# D-Lactic acid

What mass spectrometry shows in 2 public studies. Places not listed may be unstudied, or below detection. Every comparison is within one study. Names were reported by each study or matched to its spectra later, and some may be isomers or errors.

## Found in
  HaCaT cells (Homo sapiens)	1 study
  colorectal cancer cells (Homo sapiens)	1 study

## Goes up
  human colorectal cancer cell lines Colo205 and LIM1215 (pooled) | IACS-010759 (100 nM, 24 h) vs DMSO control | 2.9x (n=6)